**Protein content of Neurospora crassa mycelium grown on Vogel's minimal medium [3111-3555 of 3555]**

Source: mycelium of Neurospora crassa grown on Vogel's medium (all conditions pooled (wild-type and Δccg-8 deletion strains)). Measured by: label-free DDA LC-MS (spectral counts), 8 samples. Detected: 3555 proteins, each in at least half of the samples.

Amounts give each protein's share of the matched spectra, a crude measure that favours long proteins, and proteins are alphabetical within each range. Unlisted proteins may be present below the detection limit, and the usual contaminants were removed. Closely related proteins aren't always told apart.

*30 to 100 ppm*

| Gene | Protein id | Protein |
| --- | --- | --- |
| cbp-4 | Q7SDU5 | Assembly factor cbp-4 |
| cob | Q35128 | Cytochrome b |
| crf4-2 | Q7RXP4 | DDT domain-containing protein |
| cwc-24 | Q7SDY3 | Pre-mRNA-splicing factor cwc-24 |
| cys-12 | Q7SHQ1 | Cysteine synthase 2 |
| msp-40 | Q7SBU7 | Pre-mRNA-splicing factor spp2 |
| NCU00042 | Q7RWS9 | Selenoprotein domain-containing protein |
| NCU00562 | Q7SF87 | MFS maltose permease |
| NCU01099 | Q1K878 | GTP-binding protein |
| NCU01172 | Q1K861 | GARP complex component |
| NCU02526 | Q7SHT7 | Uncharacterized protein |
| NCU02706 | Q7SH23 | Golgi SNAP receptor complex member 1 |
| NCU02970 | Q1K950 | Prefoldin subunit 1 |
| NCU03239 | Q7SGT1 | Fms interacting protein |
| NCU03296 | Q7SDW0 | F1 ATPase assembly protein 11 |
| NCU03338 | V5IN11 | SAP domain-containing protein |
| NCU03546 | Q1K5C9 | Kinase |
| NCU04673 | Q1K6F1 | C2H2 finger domain-containing protein |
| NCU05757 | Q7S4R5 | Nitrilase |
| NCU05970 | Q7RU12 | BHLH domain-containing protein |
| NCU06677 | Q7S7J6 | Signal peptidase subunit 3 |
| NCU06746 | Q1K8T9 | Uncharacterized protein |
| NCU06934 | Q7S0D0 | AB hydrolase-1 domain-containing protein |
| NCU07061 | Q7S5V6 | Uncharacterized protein |
| NCU07232 | Q7RW96 | Heat shock protein 30 |
| NCU07310 | V5IPA3 | Uncharacterized protein |
| NCU07395 | V5IQW4 | DNA helicase |
| NCU07975 | Q7SAR3 | DNA repair and recombination protein RAD5B |
| NCU08374 | Q7SGP1 | Uncharacterized protein |
| NCU08664 | Q7S8N9 | Tetratricopeptide repeat protein 1 |
| NCU09070 | Q7SFS9 | Protein saf1 |
| NCU09599 | Q1K8G9 | Early meiotic induction protein 1 |
| NCU09611 | Q1K8M9 | protein-ribulosamine 3-kinase |
| NCU09874 | Q7S240 | Oligopeptide transporter |
| NCU10028 | Q7S0F0 | Bax Inhibitor family protein |
| NCU10905 | A7UWG5 | SH3 domain-containing protein |
| NCU11197 | A7UVY1 | DNA-directed RNA polymerase subunit |
| NCU16742 | V5IN02 | Uncharacterized protein |
| rsm27 | Q1K5R0 | Small ribosomal subunit protein mS33 |

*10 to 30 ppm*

| Gene | Accession | Name |
| --- | --- | --- |
| acw-4 | Q7SF47 | Anchored cell wall protein 4 |
| acw-6 | Q1K5D9 | Anchored cell wall protein 6 |
| amyc | Q7SH40 | LIM and Rho-GAP domain-containing protein |
| apg-12 | Q7S1I0 | Sterol 3-beta-glucosyltransferase |
| aps-2 | Q7SAQ1 | AP-2 complex subunit sigma |
| atp-6 | P37212 | ATP synthase subunit a |
| cat-4 | Q7S8G4 | catalase |
| cdc24 | Q7S4Y3 | Rho guanyl nucleotide exchange factor |
| cfd1 | Q8X0F1 | Cytosolic Fe-S cluster assembly factor cfd1 |
| chs-3 | P30588 | Chitin synthase 3 |
| cia1 | Q9P5P0 | Probable cytosolic iron-sulfur protein assembly protein 1 |
| clr-1 | V5INA3 | C6 finger domain-containing protein |
| COQ3 | Q7S214 | Ubiquinone biosynthesis O-methyltransferase, mitochondrial |
| COQ5 | Q7S5Z2 | 2-methoxy-6-polyprenyl-1,4-benzoquinol methylase, mitochondrial |
| cox-1 | P03945 | Cytochrome c oxidase subunit 1 |
| cox-23 | Q7S4H6 | Cytochrome c oxidase-assembly factor cox-23, mitochondrial |
| cr-1 | Q01631 | Adenylate cyclase |
| csn-8 | Q7SD63 | Protein CSN12 homolog |
| cwc-21 | Q7RYH7 | Pre-mRNA-splicing factor cwc-21 |
| cyp-10 | Q6MWS8 | Peptidyl-prolyl cis-trans isomerase-like 3 |
| cyt-5 | P38671 | DNA-directed RNA polymerase, mitochondrial |
| dbp-4 | Q7RZ35 | ATP-dependent RNA helicase dbp-4 |
| dbp-7 | Q7S873 | ATP-dependent RNA helicase dbp-7 |
| EFM4 | Q7RWU0 | Protein-lysine N-methyltransferase EFM4 |
| EFM6 | V5ILY6 | Protein-lysine N-methyltransferase EFM6 |
| esf-2 | Q7S8W7 | Pre-rRNA-processing protein esf-2 |
| ff-7 | Q1K622 | Female fertility-7 |
| fyv-10 | Q7S2X0 | Protein fyv-10 |
| gel-5 | Q1K8K4 | 1,3-beta-glucanosyltransferase |
| gpi-11 | Q871U9 | Glycosylphosphatidylinositol anchor biosynthesis protein 11 |
| grn | P09646 | Guanyl-specific ribonuclease N1 |
| lyz | Q7SEU4 | Lysozyme |
| mb-3 | Q7SHZ4 | Male barren-3 protein |
| MED11 | Q1K7L9 | Mediator of RNA polymerase II transcription subunit 11 |
| mei-3 | Q1K929 | DNA repair protein RAD51 homolog |
| mrpl32 | Q1K4P1 | Large ribosomal subunit protein bL32m |
| msp-4 | Q7RZK5 | Pre-mRNA-splicing factor syf2 |
| mss4 | Q7S575 | Phosphatidylinositol-4-phosphate 5-kinase its3 |
| mus-27 | Q1K8G8 | Chromosome segregation protein |
| mus-8 | P52493 | Ubiquitin-conjugating enzyme E2 2 |
| NCS2 | U9W2Q7 | Cytoplasmic tRNA 2-thiolation protein 2 |
| NCU00117 | Q7RYL2 | Exocyst complex component SEC15 |
| NCU00158 | Q7RXQ0 | Pre-mRNA-splicing factor 18 |
| NCU00178 | Q7RXA9 | RNA polymerase II elongator complex subunit |
| NCU00183 | Q7RXA4 | Protein arginine methyltransferase NDUFAF7 |
| NCU00204 | Q7RXM2 | Uncharacterized protein |
| NCU00244 | U9W500 | Glycosyl transferase |
| NCU00264 | Q7RZU9 | Bola-like protein |
| NCU00280 | Q7RZT4 | Conserved oligomeric Golgi complex subunit 1 |
| NCU00304 | Q7RZR0 | S-adenosyl-L-methionine-dependent methyltransferase |
| NCU00333 | U9W8J7 | ADP-ribosylation factor family protein |
| NCU00412 | Q7RYP9 | WHIM1 domain-containing protein |
| NCU00415 | Q7RYP7 | Nonsense-mediated mRNA decay factor |
| NCU00441 | Q7RXR8 | Phosducin |
| NCU00458 | U9W558 | Uncharacterized protein |
| NCU00468 | U9W564 | Prephenate dehydrogenase [NADP(+)] |
| NCU00483 | Q7RWU4 | CCHC-type domain-containing protein |
| NCU00501 | Q7SE72 | Nucleolar complex protein 4 |
| NCU00560 | Q7SF89 | Pre-rRNA-processing protein IPI3 |
| NCU00570 | Q7SF80 | DNA-directed RNA polymerase subunit |
| NCU00656 | Q7SHZ6 | Phosphatidylinositol 3-kinase VPS34 |
| NCU00659 | V5IQI1 | Nuclear protein Qri2/Nse4 |
| NCU00671 | Q7SHY2 | Beige/BEACH domain-containing protein |
| NCU00678 | Q7SHX5 | Glutamate decarboxylase |
| NCU00727 | Q7SEF1 | DNA-directed RNA polymerase III subunit RPC6 |
| NCU00735 | Q7SEE3 | Ribosome biogenesis protein SLX9 |
| NCU00741 | Q7SED7 | gamma-glutamylcyclotransferase |
| NCU00766 | Q7SFW3 | Uncharacterized protein |
| NCU00777 | Q7SFV3 | Methyltransferase |
| NCU00802 | Q7SCU0 | Uncharacterized protein |
| NCU00805 | Q7SCT7 | BZIP transcription factor |
| NCU00953 | Q7SGG9 | Sec20 domain-containing protein |
| NCU00966 | Q7SGF6 | ER membrane protein complex subunit 3 |
| NCU00968 | V5IR97 | SIL1 |
| NCU00980 | Q7SGE2 | SPT2-domain-containing protein |
| NCU01081 | Q1K891 | F-box domain-containing protein |
| NCU01141 | Q1K760 | CDP-diacylglycerol--glycerol-3-phosphate 3-phosphatidyltransferase |
| NCU01149 | Q1K755 | Cupin domain-containing protein |
| NCU01184 | Q1K852 | Pre-mRNA splicing factor cwc2 |
| NCU01211 | Q1K834 | Bacteriophage T5 Orf172 DNA-binding domain-containing protein |
| NCU01238 | Q1K818 | [histone H3]-trimethyl-L-lysine(4) demethylase |
| NCU01256 | Q1K6R6 | Glutamine amidotransferase |
| NCU01259 | Q1K6R4 | Urease accessory protein |
| NCU01279 | Q7S7G3 | ER membrane protein |
| NCU01322 | Q1K7U9 | Transcription factor TFIIE complex alpha subunit |
| NCU01330 | Q1K7U3 | SacI domain-containing protein |
| NCU01374 | Q1K708 | Copper homeostasis protein cutC homolog |
| NCU01417 | Q7S7A6 | Propionate-CoA ligase |
| NCU01464 | Q1K5C5 | Inactive metallocarboxypeptidase ECM14 |
| NCU01499 | Q1K5L1 | Actin-like ATPase domain-containing protein |
| NCU01512 | Q1K5K3 | phenylalanine--tRNA ligase |
| NCU01534 | V5INE5 | INO80 complex subunit B-like conserved region domain-containing protein |
| NCU01625 | Q7RXF5 | DNA 5'-3' helicase |
| NCU01645 | Q1K4Z5 | WW domain-containing protein |
| NCU01657 | Q1K4Y9 | Cytochrome-c oxidase assembly protein |
| NCU01664 | F5HCS7 | DUF974 domain-containing protein |
| NCU01720 | Q1K4T9 | Asl1-like glycosyl hydrolase catalytic domain-containing protein |
| NCU01725 | Q1K4T6 | CMP/dCMP-type deaminase domain-containing protein |
| NCU01741 | Q1K5S1 | SNARE complex subunit |
| NCU01777 | Q1K5Q2 | PSP1 domain-containing protein |
| NCU01809 | Q1K540 | AAA family ATPase/60S ribosome export protein Rix7 |
| NCU01817 | Q1K534 | DIL and Ankyrin domain-containing protein |
| NCU01879 | Q7SHC7 | Endoplasmic reticulum junction formation protein lunapark |
| NCU01993 | Q7SFN8 | Ethanolaminephosphotransferase |
| NCU01999 | Q7SFN2 | Suppressor of anucleate metulae protein B |
| NCU02014 | Q7SFL8 | tRNA(Phe) 7-[(3-amino-3-carboxypropyl)-4-demethylwyosine(37)-N(4)]-methyltransferase |
| NCU02026 | Q1K923 | Phospholipid-binding protein |
| NCU02036 | Q1K916 | tRNA-splicing endonuclease |
| NCU02049 | Q7SF29 | Intracellular protein transport protein |
| NCU02099 | Q7SDB1 | DUF7732 domain-containing protein |
| NCU02104 | Q7SDM9 | WD domain-containing protein |
| NCU02228 | Q7S4G5 | Geranylgeranyl transferase type I beta subunit |
| NCU02268 | Q7S598 | Conserved oligomeric Golgi complex subunit 3 |
| NCU02270 | Q7S596 | RINT-1 family protein |
| NCU02272 | Q7S594 | Uncharacterized protein |
| NCU02286 | Q7S583 | RRM domain-containing protein |
| NCU02305 | Q7S565 | Probable hexaprenyl pyrophosphate synthase, mitochondrial |
| NCU02310 | V5IKF7 | Orc1-like AAA ATPase domain-containing protein |
| NCU02316 | V5IKM5 | Uncharacterized protein |
| NCU02321 | Q7S3W6 | Uncharacterized protein |
| NCU02328 | Q7S4T6 | O-methyltransferase |
| NCU02329 | Q7S4T5 | DUF1993 domain-containing protein |
| NCU02364 | Q7S4W2 | C2H2 finger domain-containing protein |
| NCU02381 | Q7S4U6 | CDP-diacylglycerol--serine O-phosphatidyltransferase |
| NCU02396 | Q7S4N9 | Sulfhydryl oxidase |
| NCU02409 | V5IKL0 | Vacuolar protein 14 C-terminal Fig4-binding domain-containing protein |
| NCU02418 | Q7S4E1 | SPIN90/Ldb17 leucine-rich domain-containing protein |
| NCU02432 | V5IKZ6 | DnaJ domain-containing protein, variant |
| NCU02530 | Q7SHT3 | Cytochrome c oxidase copper chaperone Cox17 |
| NCU02559 | Q7SHQ6 | FRG1-like family protein |
| NCU02561 | Q7SHQ4 | Uncharacterized protein |
| NCU02586 | Q7SHN2 | ENTH domain-containing protein |
| NCU02591 | V5IP84 | Glycerol:H+ symporter |
| NCU02606 | V5IRH4 | DUF7624 domain-containing protein |
| NCU02609 | V5IP88 | E3 ubiquitin-protein ligase UBR1-like winged-helix domain-containing protein |
| NCU02651 | Q7SH77 | Uncharacterized protein |
| NCU02659 | Q7SH70 | Uncharacterized protein |
| NCU02666 | Q7SH63 | NSDC |
| NCU02686 | Q7SH43 | Uncharacterized protein |
| NCU02697 | V5IQI6 | Uncharacterized protein |
| NCU02704 | Q7SH25 | Dihydrolipoamide acetyltransferase component of pyruvate dehydrogenase complex |
| NCU02723 | Q7SGC6 | Protein transport protein SFT2 |
| NCU02773 | Q7SE21 | Uncharacterized protein |
| NCU02819 | V5IQP5 | High mobility group protein |
| NCU02828 | Q7SCS0 | Condensin complex subunit 2 |
| NCU02962 | Q7SH07 | Uncharacterized protein |
| NCU03024 | Q7SGZ2 | GARP complex subunit Vps53 |
| NCU03054 | Q7SCK7 | HCP-like protein |
| NCU03057 | Q7SCK2 | DUF3500 domain-containing protein |
| NCU03088 | Q7SCZ8 | Uncharacterized protein |
| NCU03123 | Q7SFX1 | Uncharacterized protein |
| NCU03129 | Q7SFW6 | threonine--tRNA ligase |
| NCU03133 | Q7SDV7 | U3 small nucleolar RNA-associated protein 11 |
| NCU03138 | Q7SDV2 | Transcription initiation factor TFIID subunit 9 |
| NCU03186 | Q7SGY2 | Ankyrin repeat and BTB/POZ domain-containing protein |
| NCU03193 | Q7SGX6 | Uncharacterized protein |
| NCU03206 | Q7SGW3 | C2H2 finger domain-containing protein |
| NCU03280 | Q7SDX5 | NUDIX domain-containing protein |
| NCU03295 | Q7SDW1 | 4-coumarate-CoA ligase 1 |
| NCU03317 | Q7SEM7 | Alpha-1,3-glucosyltransferase |
| NCU03381 | F5HDG6 | Phosphatidate cytidylyltransferase |
| NCU03409 | Q1K5F4 | RNA lariat debranching enzyme |
| NCU03423 | A3RNI5 | Secretory pathway protein Ssp120 |
| NCU03461 | Q7RWJ4 | Chromatin modification-related protein |
| NCU03504 | Q1K4N4 | Sphingosine-1-phosphate phosphohydrolase |
| NCU03527 | Q1K5E2 | Queuosine 5'-phosphate N-glycosylase/hydrolase |
| NCU03588 | Q7S773 | FPD1 |
| NCU03597 | Q1K7S4 | DNA polymerase alpha subunit B |
| NCU03624 | Q1K7Q9 | Mmc1 C-terminal domain-containing protein |
| NCU03658 | Q1K6P9 | Secretion pathway protein Sls2/Rcy1 |
| NCU03708 | Q1K7Z0 | Nicotinamide N-methyltransferase |
| NCU03726 | Q1K7Y0 | Uncharacterized protein |
| NCU03861 | Q7RW73 | Glutaminase A |
| NCU03883 | Q7RXG7 | Vacuolar transporter chaperone 1 |
| NCU03884 | Q7RXG6 | DNA/RNA-binding protein Alba-like domain-containing protein |
| NCU03889 | Q7RZD8 | SNARE |
| NCU03909 | F5HDH6 | Transcription initiation factor IIE subunit beta |
| NCU03937 | Q7RZC0 | Intermediate filament protein |
| NCU03946 | V5IL06 | Polyadenylate-binding protein 2 |
| NCU03961 | Q7RZA7 | WD repeat protein |
| NCU04049 | Q7RZG7 | Uncharacterized protein |
| NCU04075 | Q7RZE5 | Zf-C3HC-domain-containing protein |
| NCU04098 | Q1K6V6 | Monothiol glutaredoxin-5 |
| NCU04227 | Q1K6U6 | Uncharacterized protein |
| NCU04261 | Q1K7I5 | MYND-type domain-containing protein |
| NCU04287 | F5HGN4 | Uncharacterized protein |
| NCU04324 | Q1K716 | Uncharacterized protein |
| NCU04325 | Q1K715 | Mediator of RNA polymerase II transcription subunit 1 |
| NCU04347 | V5IMQ4 | Pyruvate formate lyase activating enzyme, variant |
| NCU04461 | Q7RYE6 | Transmembrane domain-containing protein |
| NCU04505 | Q7RY58 | Cell cycle control protein cwf19 |
| NCU04516 | Q7RY47 | Uncharacterized protein |
| NCU04549 | Q7RWE2 | Cytochrome c oxidase assembly protein COX20, mitochondrial |
| NCU04598 | Q1K6C1 | CCZ1/INTU/HSP4 first Longin domain-containing protein |
| NCU04620 | Q1K642 | Uncharacterized protein |
| NCU04654 | Q1K6G1 | Queuine tRNA-ribosyltransferase accessory subunit 2 |
| NCU04663 | Q7S3B2 | Zn(2)-C6 fungal-type domain-containing protein |
| NCU04762 | Q7S691 | Seipin |
| NCU04764 | Q7S689 | S-adenosyl-L-methionine-dependent methyltransferase |
| NCU04770 | Q7RVB4 | TATA-binding protein |
| NCU04789 | Q7S6P6 | RanGTP-binding protein |
| NCU04794 | Q7S6P1 | Tudor domain-containing protein |
| NCU04823 | V5IKV9 | NADP-dependent alcohol dehydrogenase C, variant |
| NCU05117 | Q1K5M2 | DUF1716 domain-containing protein |
| NCU05148 | Q1K594 | Uncharacterized protein |
| NCU05163 | Q7S8H0 | Uncharacterized protein |
| NCU05170 | Q7S8G3 | Uncharacterized protein |
| NCU05195 | V5IMV7 | SNF7 family protein |
| NCU05199 | V5IMV3 | J domain-containing protein |
| NCU05202 | Q7S9D0 | Mitochondrial K+-H+ exchange-related-domain-containing protein |
| NCU05272 | Q7S8L1 | TBC domain-containing protein |
| NCU05273 | Q7S8L0 | Vps52/Sac2 family protein |
| NCU05291 | Q7S907 | Polyamine acetyltransferase |
| NCU05491 | Q7S6U8 | Uncharacterized protein |
| NCU05518 | Q7S6S1 | Amine oxidase |
| NCU05585 | Q7S6X8 | MFS quinate transporter |
| NCU05634 | Q7S5S4 | Endosomal peripheral membrane protein |
| NCU05878 | Q7S530 | Fringe-like glycosyltransferase domain-containing protein |
| NCU05895 | Q7S513 | Calcofluor white hypersensitive protein |
| NCU05900 | Q7S405 | Uncharacterized protein |
| NCU05908 | Q7S0N2 | deuterolysin |
| NCU06033 | Q7S4F2 | GPI transamidase component PIG-S |
| NCU06080 | Q7S492 | Enoyl reductase (ER) domain-containing protein |
| NCU06088 | Q7S484 | Translation machinery-associated protein 16 |
| NCU06214 | Q7SBA9 | DUF2423 domain-containing protein |
| NCU06243 | Q7SBR4 | Nuclear speckle splicing regulatory protein 1 N-terminal domain-containing protein |
| NCU06248 | Q7SBQ9 | Transcription factor Iwr1 domain-containing protein |
| NCU06256 | Q7SB57 | Phosphoglycerate mutase |
| NCU06269 | Q7SB71 | RING-type E3 ubiquitin transferase |
| NCU06282 | V5IQ75 | Uncharacterized protein |
| NCU06285 | Q7SAE5 | N-acetylated-alpha-linked acidic dipeptidase 2 |
| NCU06317 | Q7SAB4 | Stress response RCI peptide |
| NCU06337 | Q7S9W9 | DAGKc domain-containing protein |
| NCU06340 | Q7S9W6 | TPR repeat protein |
| NCU06343 | V5IP00 | N-acetyltransferase domain-containing protein |
| NCU06349 | Q7S9V7 | Acid phosphatase |
| NCU06374 | Q7S9T2 | Transmembrane 9 superfamily member |
| NCU06395 | Q7S9F2 | Vps72/YL1 C-terminal domain-containing protein |
| NCU06399 | Q7S9E8 | Putative transcription factor kapC |
| NCU06400 | Q7S9E7 | Amidohydrolase |
| NCU06401 | Q7S9E6 | 4a-hydroxytetrahydrobiopterin dehydratase |
| NCU06409 | Q7RWE9 | Ribosome biogenesis protein Kri1 |
| NCU06412 | Q7RWE6 | Uncharacterized protein |
| NCU06445 | U9W4J8 | DUF1941-domain-containing protein |
| NCU06468 | Q7RYV1 | Midasin |
| NCU06481 | Q7RYJ3 | DNA ligase |
| NCU06489 | Q7RYI5 | WD repeat protein |
| NCU06648 | Q7S7I3 | Polarized growth protein Boi2 |
| NCU06673 | Q7S7J8 | Deoxycytidylate deaminase |
| NCU06693 | Q1K744 | Triacylglycerol lipase |
| NCU06751 | Q1K8T5 | DUF1000 domain-containing protein |
| NCU06762 | Q1K8S8 | Alpha-1,6-mannosyltransferase subunit |
| NCU06771 | Q1K8Z8 | ER lumen protein-retaining receptor |
| NCU06788 | F5HH33 | Chromatin modification-related protein EAF3 |
| NCU06809 | Q7RV33 | Hormone-sensitive lipase |
| NCU06832 | V5INE7 | Kinesin, variant |
| NCU06838 | Q1K8X0 | LisH domain-containing protein |
| NCU06882 | Q7S3H1 | RBR-type E3 ubiquitin transferase |
| NCU06926 | Q7S3C7 | Uncharacterized protein |
| NCU06928 | Q7S3C5 | SWR1-complex protein 3 domain-containing protein |
| NCU06941 | Q7S0H5 | Prefoldin subunit 6 |
| NCU07004 | Q7S864 | Tubulin-specific chaperone D C-terminal domain-containing protein |
| NCU07013 | Q7S8D3 | RNA polymerase II subunit B1 CTD phosphatase RPAP2 homolog |
| NCU07015 | V5IMX6 | tRNA-guanosine(34) queuine transglycosylase |
| NCU07110 | Q7S665 | F-box domain-containing protein |
| NCU07175 | V5ILS7 | APC amino acid permease |
| NCU07197 | Q1K5U8 | Arsenate reductase |
| NCU07259 | Q7S956 | GPI-anchor transamidase |
| NCU07264 | Q7S951 | E2 ubiquitin-conjugating enzyme |
| NCU07298 | Q7S970 | CAIB/BAIF family enzyme |
| NCU07309 | Q7SA53 | guanine deaminase |
| NCU07322 | Q7SA40 | Glyoxalase |
| NCU07352 | V5IR89 | Globin-sensor domain-containing protein |
| NCU07430 | Q7SF22 | MADS box protein |
| NCU07434 | Q7SF19 | Short-chain dehydrogenase/reductase SDR |
| NCU07439 | Q7SF14 | Conidiation-specific protein 6 |
| NCU07443 | Q7SF11 | Phospholipid-transporting ATPase |
| NCU07481 | Q7SG59 | Morphogenesis protein |
| NCU07492 | Q7SG50 | WD repeat protein |
| NCU07505 | Q7SG37 | Mito ribosomal protein L18 |
| NCU07507 | V5IPV8 | Complex 1 LYR protein domain-containing protein |
| NCU07509 | Q7SG33 | Geranylgeranyl transferase type-2 subunit beta |
| NCU07527 | Q7S320 | Heterokaryon incompatibility domain-containing protein |
| NCU07551 | Q7S2Z8 | U3 snoRNA associated |
| NCU07577 | Q7S115 | Zinc finger containing protein |
| NCU07604 | Q7SBF2 | XAP5 domain-containing protein |
| NCU07694 | V5INA8 | PBSP domain-containing protein |
| NCU07767 | Q1K649 | NB-ARC domain-containing protein |
| NCU07795 | Q7S0K3 | DUF1665 domain-containing protein |
| NCU07858 | Q7SBV1 | DUF498 domain-containing protein |
| NCU07885 | Q7SB08 | WD repeat containing protein 82 |
| NCU07889 | Q7SB05 | Nudix hydrolase domain-containing protein |
| NCU07901 | Q7SA16 | DUF1446-domain-containing protein |
| NCU07910 | Q7SA07 | Fatty acid hydroxylase domain-containing protein |
| NCU07915 | Q7SA03 | Integral membrane protein |
| NCU07959 | Q7S926 | Phosphoglycerate mutase-like protein |
| NCU07966 | Q7S919 | P-type Na(+) transporter |
| NCU07986 | Q7SAQ3 | Membrane protein TMS1 |
| NCU08000 | Q7SAP0 | Cutinase transcription factor 1 alpha |
| NCU08052 | Q7SGN1 | Aquaporin |
| NCU08066 | Q7SGL7 | Amino acid transporter |
| NCU08124 | Q7S4K7 | 3-ketosteroid-delta-1-dehydrogenase |
| NCU08158 | Q7S4J2 | protein-tyrosine-phosphatase |
| NCU08223 | Q7S3M0 | Uncharacterized protein |
| NCU08225 | Q7S3L8 | Nickel/cobalt efflux system |
| NCU08281 | Q7S8B2 | Uncharacterized protein |
| NCU08350 | Q7SGR4 | DUF1772-domain-containing protein |
| NCU08360 | Q7SGQ5 | FYVE-domain-containing protein |
| NCU08395 | V5IMB3 | Spliceosomal protein DIB1 |
| NCU08565 | Q7SB29 | NACHT domain-containing protein |
| NCU08599 | V5IQF7 | Uncharacterized protein |
| NCU08648 | Q7S8Q5 | Nuclease PA3 |
| NCU08703 | Q1K8W4 | Inorganic pyrophosphatase |
| NCU08715 | F5HB83 | Major facilitator superfamily (MFS) profile domain-containing protein |
| NCU08736 | Q7SCF9 | Cytidylyltransferase |
| NCU08816 | Q7S8F4 | Uncharacterized protein |
| NCU08820 | Q7S8F0 | Glycoprotein X |
| NCU08925 | Q1K6J2 | Amine oxidase |
| NCU08978 | Q7S2Z1 | DUF3074 domain-containing protein |
| NCU08988 | Q7S2Y1 | S-adenosyl-L-methionine-dependent methyltransferase |
| NCU08995 | U9WH41 | Dual specificity phosphatase |
| NCU09017 | Q7S0R6 | Uncharacterized protein |
| NCU09095 | Q7SFQ5 | Roadblock/LAMTOR2 domain-containing protein |
| NCU09108 | V5IPM0 | DUF2406 domain-containing protein |
| NCU09127 | Q7S2M1 | SWI5-dependent HO expression protein 3 |
| NCU09128 | V5IPN5 | Symplekin/Pta1 N-terminal domain-containing protein |
| NCU09130 | Q7S2L8 | Transcriptional regulatory protein DEP1 |
| NCU09154 | Q7S0Z0 | Nudix hydrolase domain-containing protein |
| NCU09199 | V5IPR9 | Tyrosinase |
| NCU09208 | Q1K6D4 | Transcription factor SPT8 |
| NCU09287 | Q7S0R2 | Sugar transporter |
| NCU09294 | Q7S1I7 | Uncharacterized protein |
| NCU09376 | Q7SCN5 | Uncharacterized protein |
| NCU09381 | Q7SCW3 | RWD domain-containing protein |
| NCU09382 | Q7SCW2 | TPR domain-containing protein |
| NCU09388 | Q7SCV6 | Zinc finger PHD-type domain-containing protein |
| NCU09422 | Q7S0S5 | Uncharacterized protein |
| NCU09449 | Q7S0G4 | mRNA-capping enzyme subunit beta |
| NCU09510 | Q7S1Q5 | N-acetylglucosaminylphosphatidylinositol deacetylase |
| NCU09754 | Q7S0W3 | ferroxidase |
| NCU09792 | Q7S601 | UDP-galactose transporter Gms1 |
| NCU09809 | Q7SDJ2 | Mitochondrial copper ion transporter |
| NCU09810 | Q7SDJ1 | Succinyl-CoA synthetase subunit alpha |
| NCU09869 | V5ILH3 | Exocyst complex component Sec3, variant |
| NCU09910 | Q7S146 | Heterokaryon incompatibility domain-containing protein |
| NCU09933 | Q7RV05 | Ion channel protein |
| NCU09982 | Q7S092 | Cytoplasmic dynein 1 light intermediate chain |
| NCU10237 | V5IMJ9 | Glycerophosphoryl diester phosphodiesterase |
| NCU10430 | A7UWW0 | SNF7 family protein |
| NCU10721 | A7UWQ9 | UDP-galactose transporter homolog 1 |
| NCU11085 | A7UW60 | Trafficking protein particle complex subunit |
| NCU11118 | A7UWU8 | Uncharacterized protein |
| NCU11417 | A7UXF3 | Nucleoside-diphosphate-sugar epimerase |
| NCU12126 | V5ILN0 | Zn(2)-C6 fungal-type domain-containing protein |
| NCU12151 | V5IMC9 | DUF423-domain-containing protein |
| NCU16328 | V5INT4 | Exosome complex protein |
| NCU16377 | V5IQX0 | Oligoribonuclease |
| NCU16400 | V5IQ39 | Dynactin subunit |
| NCU16402 | V5IPQ3 | CENP-V/GFA domain-containing protein |
| NCU16423 | V5IQY8 | DNA repair exonuclease rad1 |
| NCU16448 | V5IQJ4 | Uncharacterized protein |
| NCU16454 | V5IQ80 | Bacilysin biosynthesis oxidoreductase bacC |
| NCU16699 | U9W8Y7 | PIPK domain-containing protein |
| NCU16757 | V5ILY8 | H/ACA ribonucleoprotein complex subunit |
| NCU16770 | V5IPY1 | EamA domain-containing protein |
| NCU17176 | V5IKC2 | Alpha/beta hydrolase |
| nit-8 | Q7SEW2 | Molybdopterin synthase catalytic subunit |
| nop9 | Q7S5H0 | Nucleolar protein 9 |
| nst-5 | Q7RXM3 | SIR2 family histone deacetylase |
| nuc-2 | Q01317 | Ankyrin repeat protein nuc-2 |
| os-4 | Q1K904 | MAP kinase kinase kinase |
| oxr1 | Q7S4P1 | Oxidation resistance protein 1 |
| pan-2 | Q7S084 | 3-methyl-2-oxobutanoate hydroxymethyltransferase |
| pbd-1 | Q7S4X1 | RSC complex subunit |
| pex13 | Q7SG02 | Peroxisomal membrane protein PEX13 |
| pex24 | V5IMJ5 | Peroxin-24 Pex24-Penicillium chrysogenum |
| pex31 | V5IKN8 | Peroxisomal membrane protein PEX31, variant 1 |
| pex33 | Q7RY61 | Peroxisomal membrane protein PEX14 |
| pht-1 | Q7S9V5 | Phytase A |
| pks-1 | Q7S0Q5 | Polyketide synthase 1 |
| pmg | Q1K4N1 | Amino acid permease NAAP1 |
| pns-1 | Q870V7 | Protein PNS1 |
| pod-4 | Q7SG00 | Kelch domain-containing protein-containing protein |
| pold-1 | Q1K845 | DNA polymerase |
| prk-3 | Q1K6P8 | Serine/threonine-protein kinase |
| rgf3 | V5IQ08 | Rho guanyl nucleotide exchange factor |
| rho-2 | Q7S8V2 | RHO family GTPase Rho2 |
| rnp-2 | Q7SB53 | mRNA-capping enzyme subunit alpha |
| ro-2 | Q7RVR0 | Dynactin subunit 4 |
| ro-7 | Q1K4V8 | Ropy-7 protein |
| rrd-1 | Q7S6M5 | Serine/threonine-protein phosphatase 2A activator 1 |
| rrg-2 | Q7S471 | Transcription factor |
| sah-2 | Q7S6H4 | HLH transcription factor |
| sah-3 | Q7S313 | SAH-3 |
| sem-1 | Q7SA04 | Putative 26S proteasome complex subunit sem-1 |
| stk-24 | Q1K7H4 | Protein-serine/threonine kinase |
| stk-34 | Q7S622 | non-specific serine/threonine protein kinase |
| stk-46 | V5ILR6 | Serine/threonine protein kinase, variant |
| stk-58 | V5IP70 | Protein-serine/threonine kinase |
| trf-2 | Q7S743 | Transcription elongation factor spt4 |
| trm8 | Q7RZC1 | tRNA (guanine-N(7)-)-methyltransferase |
| tvp-18 | Q7S693 | Golgi apparatus membrane protein tvp-18 |
| tvp23 | Q7SGB6 | Golgi apparatus membrane protein tvp23 |
| yaf9 | Q7RZK7 | Protein AF-9 homolog |
| yif1 | Q7SI28 | Protein YIF1 |
| ypi-1 | Q9P6B0 | Type 1 phosphatases regulator ypi-1 |